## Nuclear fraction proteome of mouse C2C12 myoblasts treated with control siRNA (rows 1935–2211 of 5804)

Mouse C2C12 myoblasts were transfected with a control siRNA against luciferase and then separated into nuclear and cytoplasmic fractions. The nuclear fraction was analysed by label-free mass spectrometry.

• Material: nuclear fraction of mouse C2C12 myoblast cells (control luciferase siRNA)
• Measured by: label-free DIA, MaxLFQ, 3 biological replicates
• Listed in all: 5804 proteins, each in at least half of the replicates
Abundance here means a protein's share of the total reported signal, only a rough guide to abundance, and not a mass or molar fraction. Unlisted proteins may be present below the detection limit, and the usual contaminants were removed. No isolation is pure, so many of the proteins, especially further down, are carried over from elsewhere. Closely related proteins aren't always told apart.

2,4-dienoyl-CoA reductase [(3E)-enoyl-CoA-producing], mitochondrial (Decr1): 62 ppm, annotated in: mitochondrion; Hyccin (Hycc1): 62 ppm, annotated in: cytoplasm and cytosol; Replication factor C subunit 1 (Rfc1): 62 ppm, annotated in: nucleus; Coiled-coil domain-containing protein 124 (Ccdc124): 62 ppm, annotated in: cytoplasm and cytoskeleton; C-1-tetrahydrofolate synthase, cytoplasmic (Mthfd1): 62 ppm, annotated in: cytoplasm; Mitochondrial import inner membrane translocase subunit Tim21 (Timm21): 62 ppm, annotated in: mitochondrion; Large ribosomal subunit protein eL38 (Rpl38): 62 ppm, annotated in: cytoplasm; Luc7-like protein 3 (Luc7l3): 62 ppm, annotated in: nucleus; Inhibitor of growth protein 3 (Ing3): 62 ppm, annotated in: nucleus; Small ribosomal subunit protein eS21 (Rps21): 62 ppm, annotated in: cytoplasm and cytosol; Pericentriolar material 1 protein (Pcm1): 62 ppm, annotated in: cytoplasm and cytoskeleton; Electron transfer flavoprotein subunit alpha, mitochondrial (Etfa): 61 ppm, annotated in: mitochondrion; Rac GTPase-activating protein 1 (Racgap1): 61 ppm, annotated in: nucleus and cytoplasm; Transferrin receptor protein 1 (Tfrc): 61 ppm, annotated in: cell membrane and melanosome; SAP30-binding protein (Sap30bp): 61 ppm, annotated in: nucleus; Nuclear exosome regulator NRDE2 (Nrde2): 61 ppm, annotated in: nucleus and nucleolus; Transcription initiation factor TFIID subunit 1 (Taf1): 61 ppm, annotated in: nucleus; Hexokinase-2 (Hk2): 61 ppm, annotated in: mitochondrion and cytoplasm.
Histone-lysine N-methyltransferase NSD2 (Nsd2): 61 ppm, annotated in: nucleus and chromosome; Ubiquitin-conjugating enzyme E2 N (Ube2n): 61 ppm, annotated in: nucleus and cytoplasm; CLIP-associating protein 1 (Clasp1): 61 ppm, annotated in: cytoplasm and cytoskeleton; Histone-lysine N-methyltransferase 2A (Kmt2a): 61 ppm, annotated in: nucleus; Lon protease homolog, mitochondrial (Lonp1): 61 ppm, annotated in: mitochondrion; Unconventional myosin-XIX (Myo19): 61 ppm, annotated in: mitochondrion and cytoplasm; DNA repair protein complementing XP-C cells homolog (Xpc): 61 ppm, annotated in: nucleus and chromosome; BAG family molecular chaperone regulator 2 (Bag2): 61 ppm; ATPase family AAA domain-containing protein 2 (Atad2): 61 ppm, annotated in: nucleus; Actin filament-associated protein 1 (Afap1): 61 ppm, annotated in: cytoplasm and cytoskeleton; Vesicle transport through interaction with t-SNAREs homolog 1B (Vti1b): 61 ppm, annotated in: early endosome membrane and late endosome membrane; Serine--tRNA ligase, cytoplasmic (Sars1): 61 ppm, annotated in: cytoplasm and nucleus; UPF0711 protein C18orf21 homolog (Q5XFZ0): 61 ppm; Annexin A4 (Anxa4): 61 ppm, annotated in: zymogen granule membrane; MYG1 exonuclease (Myg1): 61 ppm, annotated in: nucleus and nucleoplasm; Eukaryotic translation initiation factor 5B (Eif5b): 61 ppm, annotated in: cytoplasm; Zinc finger protein 644 (Zfp644): 61 ppm; Tyrosine--tRNA ligase, cytoplasmic (Yars1): 61 ppm, annotated in: cytoplasm and nucleus.
E3 ubiquitin-protein ligase COP1 (Cop1): 60 ppm, annotated in: nucleus and cytoplasm; Metalloproteinase inhibitor 3 (Timp3): 60 ppm, annotated in: secreted and extracellular space; Calcium uniporter regulatory subunit MCUb, mitochondrial (Mcub): 60 ppm, annotated in: mitochondrion; Ras-related protein Rap-2b (Rap2b): 60 ppm, annotated in: recycling endosome membrane; Sodium/potassium-transporting ATPase subunit beta-1 (Atp1b1): 60 ppm, annotated in: cell membrane and apical cell membrane; PDZ and LIM domain protein 2 (Pdlim2): 60 ppm, annotated in: cytoplasm and cytoskeleton; Zinc finger MYM-type protein 4 (Zmym4): 60 ppm; DDRGK domain-containing protein 1 (Ddrgk1): 60 ppm, annotated in: endoplasmic reticulum; Protein ERGIC-53 (Lman1): 60 ppm, annotated in: endoplasmic reticulum and Golgi; Zinc finger and SCAN domain-containing protein 26 (Zscan26): 60 ppm, annotated in: nucleus; Rho-related GTP-binding protein RhoG (Rhog): 60 ppm, annotated in: cell membrane; mRNA cap guanine-N(7) methyltransferase (Rnmt): 60 ppm, annotated in: nucleus; Dynactin subunit 6 (Dctn6): 60 ppm, annotated in: cytoplasm and cytoskeleton; DnaJ homolog subfamily B member 4 (Dnajb4): 60 ppm, annotated in: cytoplasm and cell membrane; Annexin A3 (Anxa3): 60 ppm; Protein bicaudal D homolog 2 (Bicd2): 60 ppm, annotated in: Golgi and cytoplasm; Oxysterol-binding protein-related protein 9 (Osbpl9): 60 ppm, annotated in: late endosome membrane and Golgi; Protein PRRC2A (Prrc2a): 59 ppm, annotated in: cytoplasm and nucleus.
DNA-directed RNA polymerase subunit (Polr3a): 59 ppm; BEN domain-containing protein 3 (Bend3): 59 ppm, annotated in: nucleus and nucleolus; COP9 signalosome complex subunit 2 (Cops2): 59 ppm, annotated in: cytoplasm and nucleus; Thrombospondin-1 (Thbs1): 59 ppm, annotated in: secreted and cell surface; ER membrane protein complex subunit 8 (Emc8): 59 ppm, annotated in: endoplasmic reticulum; Rho guanine nucleotide exchange factor 17 (Arhgef17): 59 ppm; Glypican-1 (Gpc1): 59 ppm, annotated in: cell membrane and endosome; Lon protease homolog 2, peroxisomal (Lonp2): 59 ppm, annotated in: peroxisome; Protein XRP2 (Rp2): 59 ppm, annotated in: cell membrane and cell projection; Transcription factor Sp1 (Sp1): 59 ppm, annotated in: nucleus and cytoplasm; Sphingolipid delta(4)-desaturase DES1 (Degs1): 59 ppm, annotated in: mitochondrion and endoplasmic reticulum; NAD(P)H dehydrogenase [quinone] 1 (Nqo1): 59 ppm, annotated in: cytoplasm and cytosol; Very-long-chain (3R)-3-hydroxyacyl-CoA dehydratase 3 (Hacd3): 59 ppm, annotated in: endoplasmic reticulum; Pre-mRNA-splicing factor CWC22 homolog (Cwc22): 59 ppm, annotated in: nucleus; Epidermal growth factor receptor substrate 15 (Eps15): 59 ppm, annotated in: cytoplasm and cell membrane; Electrogenic aspartate/glutamate antiporter SLC25A13, mitochondrial (Slc25a13): 59 ppm, annotated in: mitochondrion; Regulatory-associated protein of mTOR (Rptor): 59 ppm, annotated in: cytoplasm and lysosome; NADH dehydrogenase [ubiquinone] 1 beta subcomplex subunit 10 (Ndufb10): 59 ppm, annotated in: mitochondrion.
Recombining binding protein suppressor of hairless (Rbpj): 59 ppm, annotated in: nucleus and cytoplasm; Tight junction protein 2 (Tjp2): 59 ppm, annotated in: cell junction and adherens junction; DNA-directed RNA polymerase III subunit RPC5 (Polr3e): 59 ppm, annotated in: nucleus; Germ cell-less protein-like 1 (Gmcl1): 59 ppm, annotated in: nucleus; U3 small nucleolar RNA-associated protein NOL7 (Nol7): 59 ppm, annotated in: nucleus and nucleolus; UDP-glucuronic acid decarboxylase 1 (Uxs1): 59 ppm, annotated in: Golgi; RIKEN cDNA 2900026A02 gene (2900026A02Rik): 59 ppm; Nuclear autoantigenic sperm protein (Nasp): 59 ppm, annotated in: cytoplasm and nucleus; Phosphatidylinositol 4-kinase alpha (Pi4ka): 59 ppm, annotated in: cytoplasm and cell membrane; Cyclin-dependent kinase 12 (Cdk12): 59 ppm, annotated in: nucleus; M-phase phosphoprotein 6 (Mphosph6): 58 ppm, annotated in: nucleus and nucleolus; Double-stranded RNA-binding protein Staufen homolog 1 (Stau1): 58 ppm, annotated in: cytoplasm and rough endoplasmic reticulum; Regulation of nuclear pre-mRNA domain-containing protein 1A (Rprd1a): 58 ppm, annotated in: nucleus; Asparagine--tRNA ligase, cytoplasmic (Nars1): 58 ppm, annotated in: cytoplasm; FAT atypical cadherin 1 (Fat1): 58 ppm; Protein S100-A10 (S100a10): 58 ppm; Pleckstrin homology domain-containing family G member 3 (Plekhg3): 58 ppm, annotated in: cytoplasm and cytoskeleton; Ubiquitin carboxyl-terminal hydrolase 3 (Usp3): 58 ppm, annotated in: nucleus and cytoplasm.
Amino acid transporter heavy chain SLC3A2 (Slc3a2): 58 ppm, annotated in: apical cell membrane and cell membrane; Aldehyde dehydrogenase family 3 member A2 (Aldh3a2): 58 ppm, annotated in: membrane and microsome membrane; Polyglutamine-binding protein 1 (Pqbp1): 58 ppm, annotated in: nucleus and cytoplasmic granule; Chromobox protein homolog 2 (Cbx2): 58 ppm, annotated in: nucleus and chromosome; Transcriptional regulator Kaiso (Zbtb33): 58 ppm, annotated in: nucleus; Reticulon-4 (Rtn4): 58 ppm, annotated in: endoplasmic reticulum and cell membrane; Large ribosomal subunit protein mL65 (Mrps30): 58 ppm, annotated in: mitochondrion; COP9 signalosome complex subunit 5 (Cops5): 58 ppm, annotated in: cytoplasm and cytosol; 55 kDa erythrocyte membrane protein (Mpp1): 58 ppm, annotated in: cell membrane and cell projection; Centrosomal protein of 131 kDa (Cep131): 58 ppm, annotated in: cytoplasm and cytoskeleton; WD repeat-containing protein 3 (Wdr3): 57 ppm, annotated in: nucleus and nucleolus; Aurora kinase B (Aurkb): 57 ppm, annotated in: nucleus and chromosome; Coronin-2B (Coro2b): 57 ppm, annotated in: cytoplasm and cytoskeleton; Striatin (Strn): 57 ppm, annotated in: cytoplasm and membrane; RNA-binding protein 27 (Rbm27): 57 ppm, annotated in: cytoplasm and nucleus; Kinesin-like protein KIF18B (Kif18b): 57 ppm, annotated in: nucleus and cytoplasm; Nuclear transcription factor Y subunit beta (Nfyb): 57 ppm, annotated in: nucleus; Cyclin-dependent kinase 2 (Cdk2): 57 ppm, annotated in: cytoplasm and cytoskeleton.
Lysosome membrane protein 2 (Scarb2): 57 ppm, annotated in: lysosome; Large ribosomal subunit protein bL21m (Mrpl21): 57 ppm, annotated in: mitochondrion; Actin-related protein 6 (Actr6): 57 ppm, annotated in: cytoplasm and cytoskeleton; MICOS complex subunit MIC13 (Micos13): 57 ppm, annotated in: mitochondrion; Developmentally-regulated GTP-binding protein 1 (Drg1): 57 ppm, annotated in: nucleus and cytoplasm; Exostosin-2 (Ext2): 57 ppm, annotated in: Golgi and endoplasmic reticulum; Nucleolar MIF4G domain-containing protein 1 (Nom1): 57 ppm, annotated in: nucleus and nucleolus; NADH dehydrogenase [ubiquinone] 1 beta subcomplex subunit 6 (Ndufb6): 57 ppm, annotated in: mitochondrion; Eukaryotic translation initiation factor 3 subunit J-A (Eif3j1): 57 ppm, annotated in: cytoplasm; Gem (Nuclear organelle) associated protein 4 (Gemin4): 56 ppm; Chromodomain-helicase-DNA-binding protein 8 (Chd8): 56 ppm, annotated in: nucleus; Mitochondrial import receptor subunit TOM22 homolog (Tomm22): 56 ppm, annotated in: mitochondrion; Ribosomal RNA processing protein 1 homolog A (Rrp1): 56 ppm, annotated in: nucleus and nucleolus; Membrane-bound acylglycerophosphatidylinositol O-acyltransferase MBOAT7 (Mboat7): 56 ppm, annotated in: endoplasmic reticulum; CDGSH iron-sulfur domain-containing protein 1 (Cisd1): 56 ppm, annotated in: mitochondrion; DNA polymerase epsilon subunit 3 (Pole3): 56 ppm, annotated in: nucleus; Thioredoxin reductase-like selenoprotein T (Selenot): 56 ppm, annotated in: endoplasmic reticulum; PDZ and LIM domain protein 5 (Pdlim5): 56 ppm, annotated in: postsynaptic density and presynapse.
Major centromere autoantigen B (Cenpb): 56 ppm, annotated in: nucleus and chromosome; Phosphoglucomutase-like protein 5 (Pgm5): 56 ppm, annotated in: cell junction and adherens junction; ATP-dependent 6-phosphofructokinase, platelet type (Pfkp): 56 ppm, annotated in: cytoplasm; Leucyl-cystinyl aminopeptidase (Lnpep): 56 ppm, annotated in: cell membrane and endomembrane system; Large ribosomal subunit protein mL37 (Mrpl37): 56 ppm, annotated in: mitochondrion; Ubiquitin-protein ligase E3C (Ube3c): 56 ppm; Neutral alpha-glucosidase AB (Ganab): 56 ppm, annotated in: endoplasmic reticulum and Golgi; Carbohydrate sulfotransferase 2 (Chst2): 56 ppm, annotated in: Golgi; Enhancer of mRNA-decapping protein 3 (Edc3): 56 ppm, annotated in: cytoplasm and p-body; Transcriptional repressor protein YY1 (Yy1): 56 ppm, annotated in: nucleus and cytoplasm; Glycine--tRNA ligase (Gars1): 56 ppm, annotated in: cytoplasm and mitochondrion; Nuclear factor of activated T-cells 5 (Nfat5): 56 ppm, annotated in: nucleus and cytoplasm; Ferritin light chain 1 (Ftl1): 56 ppm, annotated in: cytoplasm and cytoplasmic vesicle; Protein PALS2 (Pals2): 56 ppm, annotated in: membrane; Zinc finger and BTB domain-containing protein 20 (Zbtb20): 55 ppm, annotated in: nucleus; Ras-related GTP-binding protein A (Rraga): 55 ppm, annotated in: cytoplasm and nucleus; Eukaryotic peptide chain release factor subunit 1 (Etf1): 55 ppm, annotated in: cytoplasm; Transcription initiation factor TFIID subunit 9 (Taf9): 55 ppm, annotated in: nucleus.
Peptidylprolyl isomerase domain and WD repeat-containing protein 1 (Ppwd1): 55 ppm, annotated in: nucleus; REST corepressor 2 (Rcor2): 55 ppm, annotated in: nucleus; Transcription initiation factor TFIID subunit 7 (Taf7): 55 ppm, annotated in: nucleus; Hsp90 co-chaperone Cdc37 (Cdc37): 55 ppm, annotated in: cytoplasm; Transcription factor BTF3 homolog 4 (Btf3l4): 55 ppm; Monocarboxylate transporter 1 (Slc16a1): 55 ppm, annotated in: cell membrane and basolateral cell membrane; Large ribosomal subunit protein bL28m (Mrpl28): 55 ppm, annotated in: mitochondrion; Calpain-5 (Capn5): 55 ppm; 5'-AMP-activated protein kinase catalytic subunit alpha-1 (Prkaa1): 55 ppm, annotated in: cytoplasm and nucleus; MOB-like protein phocein (Mob4): 55 ppm, annotated in: cytoplasm and perinuclear region; Nascent polypeptide-associated complex subunit alpha, muscle-specific form (Naca): 55 ppm, annotated in: cytoplasm and nucleus; MAP3K12-binding inhibitory protein 1 (Mbip): 55 ppm, annotated in: nucleus and cytoplasm; Eukaryotic translation initiation factor 5 (Eif5): 55 ppm, annotated in: cytoplasm; NADH dehydrogenase [ubiquinone] flavoprotein 2, mitochondrial (Ndufv2): 55 ppm, annotated in: mitochondrion; eIF5-mimic protein 1 (Bzw2): 55 ppm, annotated in: cytoplasm; Protein FRG1 (Frg1): 55 ppm, annotated in: nucleus and cajal body; Signal recognition particle subunit SRP68 (Srp68): 55 ppm, annotated in: cytoplasm and nucleus; Large ribosomal subunit protein uL16m (Mrpl16): 55 ppm, annotated in: mitochondrion.
BCLAF1 and THRAP3 family member 3 (Bclaf3): 55 ppm, annotated in: mitochondrion; CDKN1A-interacting zinc finger protein 1 (Ciz1): 55 ppm; DnaJ homolog subfamily A member 3, mitochondrial (Dnaja3): 55 ppm, annotated in: mitochondrion and cytoplasm; Periphilin-1 (Pphln1): 55 ppm, annotated in: nucleus and cytoplasm; Krueppel-like factor 5 (Klf5): 55 ppm, annotated in: nucleus; CD109 antigen (Cd109): 55 ppm, annotated in: cell membrane; Adenylate kinase 2, mitochondrial (Ak2): 55 ppm, annotated in: mitochondrion; Tudor domain-containing protein 3 (Tdrd3): 54 ppm, annotated in: cytoplasm and nucleus; Zinc finger CCCH domain-containing protein 13 (Zc3h13): 54 ppm, annotated in: nucleus and nucleoplasm; Large ribosomal subunit protein uL18m (Mrpl18): 54 ppm, annotated in: mitochondrion; Clathrin light chain A (Clta): 54 ppm, annotated in: cytoplasmic vesicle membrane and membrane; Lysosomal acid glucosylceramidase (Gba1): 54 ppm, annotated in: lysosome; Major vault protein (Mvp): 54 ppm, annotated in: cytoplasm and nucleus; G patch domain-containing protein 11 (Gpatch11): 54 ppm, annotated in: chromosome and centromere; Protein SGT1 homolog (Sugt1): 54 ppm, annotated in: cytoplasm and nucleus; Trimeric intracellular cation channel type B (Tmem38b): 54 ppm, annotated in: endoplasmic reticulum; Large ribosomal subunit protein mL39 (Mrpl39): 54 ppm, annotated in: mitochondrion; Guanine nucleotide-binding protein subunit beta-4 (Gnb4): 54 ppm.
52 kDa repressor of the inhibitor of the protein kinase (Thap12): 54 ppm; Membrane-associated progesterone receptor component 2 (Pgrmc2): 54 ppm, annotated in: membrane and nucleus; Transcriptional activator protein Pur-alpha (Pura): 54 ppm, annotated in: nucleus; Phospholipid phosphatase 3 (Plpp3): 54 ppm, annotated in: cell membrane and basolateral cell membrane; Mechanosensitive cation channel TMEM63B (Tmem63b): 54 ppm, annotated in: cell membrane and endoplasmic reticulum; Protein transport protein Sec31A (Sec31a): 54 ppm, annotated in: cytoplasm and cytoplasmic vesicle; PWWP domain-containing DNA repair factor 3A (Pwwp3a): 54 ppm, annotated in: nucleus; Centromere protein F (Cenpf): 54 ppm; Zinc finger protein 609 (Znf609): 54 ppm, annotated in: nucleus; Vesicular integral-membrane protein VIP36 (Lman2): 54 ppm, annotated in: Golgi; Asparagine synthetase [glutamine-hydrolyzing] (Asns): 54 ppm; Nicastrin (Ncstn): 54 ppm, annotated in: membrane and cytoplasmic vesicle membrane; Methyl-CpG-binding domain protein 1 (Mbd1): 54 ppm, annotated in: nucleus and chromosome; Eukaryotic translation initiation factor 4E (Eif4e): 54 ppm, annotated in: cytoplasm and p-body; Scaffold protein ILK (Ilk): 53 ppm, annotated in: cell junction and focal adhesion; Plasma membrane calcium-transporting ATPase 1 (Atp2b1): 53 ppm, annotated in: cell membrane and basolateral cell membrane; Zinc finger CCCH-type antiviral protein 1 (Zc3hav1): 53 ppm, annotated in: cytoplasm and nucleus; ADP-ribosylation factor 4 (Arf4): 53 ppm, annotated in: Golgi and membrane.
Laminin subunit beta-1 (Lamb1): 53 ppm, annotated in: secreted and extracellular space; Phosphatidylinositol 4-phosphate 3-kinase C2 domain-containing subunit alpha (Pik3c2a): 53 ppm, annotated in: cell membrane and cytoplasmic vesicle; Lymphocyte-specific protein 1 (Lsp1): 53 ppm, annotated in: cell membrane; Lactadherin (Mfge8): 53 ppm, annotated in: membrane and secreted; DNA primase large subunit (Prim2): 53 ppm; General transcription factor II-I repeat domain-containing protein 1 (Gtf2ird1): 53 ppm, annotated in: nucleus; Lysine-specific histone demethylase 1B (Kdm1b): 53 ppm, annotated in: nucleus and chromosome; Zyxin (Zyx): 53 ppm, annotated in: cytoplasm and cytoskeleton; ATP-citrate synthase (Acly): 53 ppm, annotated in: cytoplasm and cytosol; Pre-B-cell leukemia transcription factor 1 (Pbx1): 53 ppm, annotated in: nucleus; Pre-mRNA-splicing factor RBM22 (Rbm22): 53 ppm, annotated in: nucleus and cytoplasm; Metalloreductase STEAP2 (Steap2): 53 ppm, annotated in: cell membrane and endosome membrane; Programmed cell death 6-interacting protein (Pdcd6ip): 53 ppm, annotated in: cytoplasm and cytosol; Ras-related protein Rab-9A (Rab9a): 53 ppm, annotated in: cell membrane and endoplasmic reticulum; Methylmalonate-semialdehyde/malonate-semialdehyde dehydrogenase [acylating], mitochondrial (Aldh6a1): 53 ppm, seen in 2 of 3, annotated in: mitochondrion; Tsukushi (Tsku): 53 ppm, annotated in: secreted; Membrane-associated progesterone receptor component 1 (Pgrmc1): 53 ppm, annotated in: microsome membrane and endoplasmic reticulum; Rho GTPase-activating protein 22 (Arhgap22): 53 ppm, annotated in: cytoplasm and nucleus.
Peptidyl-prolyl cis-trans isomerase FKBP2 (Fkbp2): 53 ppm, annotated in: endoplasmic reticulum; Tyrosine-protein kinase Fyn (Fyn): 53 ppm, annotated in: cytoplasm and nucleus; ARL14 effector protein (Arl14ep): 52 ppm, annotated in: cytoplasm; Nucleolar protein 9 (Nop9): 52 ppm; Calpain small subunit 1 (Capns1): 52 ppm, annotated in: cytoplasm and cell membrane; Actin-related protein 5 (Actr5): 52 ppm, annotated in: nucleus; Mediator of RNA polymerase II transcription subunit 7 (Med7): 52 ppm, annotated in: nucleus; E3 ubiquitin-protein transferase RMND5B (Rmnd5b): 52 ppm, annotated in: cytoplasm and cytosol; Thioredoxin-interacting protein (Txnip): 52 ppm, annotated in: cytoplasm; G-rich sequence factor 1 (Grsf1): 52 ppm, annotated in: mitochondrion; Alpha-ketoglutarate-dependent dioxygenase FTO (Fto): 52 ppm, annotated in: nucleus and cytoplasm; Cotranscriptional regulator ARB2A (Arb2a): 52 ppm, annotated in: nucleus and cytoplasm; Succinate dehydrogenase [ubiquinone] flavoprotein subunit, mitochondrial (Sdha): 52 ppm, annotated in: mitochondrion; X-ray repair cross-complementing protein 5 (Xrcc5): 52 ppm, annotated in: nucleus and nucleolus; RIKEN cDNA 3110082I17 gene (3110082I17Rik): 52 ppm; Cullin-3 (Cul3): 52 ppm, annotated in: nucleus and Golgi; Ubiquitin carboxyl-terminal hydrolase 9X (Usp9x): 52 ppm, annotated in: cytoplasm and cytosol; Leucine-rich PPR motif-containing protein, mitochondrial (Lrpprc): 52 ppm, annotated in: mitochondrion and nucleus.
Glycogen phosphorylase, brain form (Pygb): 52 ppm; Nucleosome assembly protein 1-like 4 (Nap1l4): 52 ppm, annotated in: nucleus and cytoplasm; Serine/threonine-protein kinase mTOR (Mtor): 52 ppm, annotated in: lysosome and endoplasmic reticulum; DNA repair nuclease/redox regulator APEX1 (Apex1): 52 ppm, annotated in: nucleus and nucleolus; Transcription factor COE1 (Ebf1): 52 ppm, annotated in: nucleus; Cyclin-G-associated kinase (Gak): 52 ppm, annotated in: cytoplasm and perinuclear region; CTD nuclear envelope phosphatase 1 (Ctdnep1): 52 ppm, annotated in: endoplasmic reticulum and nucleus; Activated RNA polymerase II transcriptional coactivator p15 (Sub1): 52 ppm, annotated in: nucleus; Golgi autoantigen, golgin subfamily b, macrogolgin 1 (Golgb1): 52 ppm; Cdc42 effector protein 1 (Cdc42ep1): 52 ppm, annotated in: endomembrane system and cytoplasm; Proteasome activator complex subunit 1 (Psme1): 52 ppm; Thioredoxin-related transmembrane protein 2 (Tmx2): 52 ppm, annotated in: endoplasmic reticulum and mitochondrion; G-protein-signaling modulator 2 (Gpsm2): 52 ppm, annotated in: cytoplasm and cell cortex; Ubiquitin carboxyl-terminal hydrolase 28 (Usp28): 52 ppm, annotated in: nucleus and nucleoplasm; Ras-related protein Rab-34 (Rab34): 51 ppm, annotated in: cytoplasm and Golgi; Integrin alpha-7 (Itga7): 51 ppm, annotated in: membrane; Golgi resident protein GCP60 (Acbd3): 51 ppm, annotated in: Golgi and mitochondrion; Lysine-specific demethylase 2B (Kdm2b): 51 ppm, annotated in: nucleus and nucleolus.
Transketolase (Tkt): 51 ppm; Protein transport protein Sec61 subunit beta (Sec61b): 51 ppm, annotated in: endoplasmic reticulum; Isocitrate dehydrogenase [NADP], mitochondrial (Idh2): 51 ppm, annotated in: mitochondrion; Striatin-3 (Strn3): 51 ppm, annotated in: cytoplasm and membrane; Sphingosine-1-phosphate lyase 1 (Sgpl1): 51 ppm, annotated in: endoplasmic reticulum; Superoxide dismutase [Cu-Zn] (Sod1): 51 ppm, annotated in: cytoplasm and nucleus; Cyclin-dependent kinase 1 (Cdk1): 51 ppm, annotated in: nucleus and cytoplasm; Zinc finger protein 865 (Znf865): 51 ppm, annotated in: nucleus; Rho guanine nucleotide exchange factor 40 (Arhgef40): 51 ppm, annotated in: cytoplasm; Platelet-activating factor acetylhydrolase IB subunit alpha2 (Pafah1b2): 51 ppm, annotated in: cytoplasm; Mitochondrial glutamate carrier 1 (Slc25a22): 51 ppm, annotated in: mitochondrion; Histone deacetylase complex subunit SAP30L (Sap30l): 51 ppm, annotated in: nucleus and nucleolus; OTU domain-containing protein 4 (Otud4): 51 ppm, annotated in: cytoplasm and nucleus; Vacuolar protein sorting-associated protein 26A (Vps26a): 51 ppm, annotated in: cytoplasm and endosome membrane; BRD4-interacting chromatin-remodeling complex-associated protein-like (Bicral): 51 ppm; COP9 signalosome complex subunit 6 (Cops6): 51 ppm, annotated in: cytoplasm and nucleus; Pyrroline-5-carboxylate reductase 2 (Pycr2): 51 ppm, annotated in: cytoplasm and mitochondrion; Glycosyltransferase 8 domain-containing protein 1 (Glt8d1): 51 ppm, annotated in: membrane.
Fibroblast growth factor receptor substrate 2 (Frs2): 51 ppm, annotated in: membrane; Caveolae-associated protein 2 (Cavin2): 51 ppm, annotated in: cytoplasm and cytosol; Muskelin (Mkln1): 51 ppm, annotated in: cytoplasm and cytosol; Thioredoxin reductase 1, cytoplasmic (Txnrd1): 51 ppm, annotated in: cytoplasm; Protein NipSnap homolog 3B (Nipsnap3b): 51 ppm, annotated in: cytoplasm and cytosol; Phosphatidylserine synthase 1 (Ptdss1): 50 ppm, annotated in: endoplasmic reticulum; Peptidyl-prolyl cis-trans isomerase-like 3 (Ppil3): 50 ppm.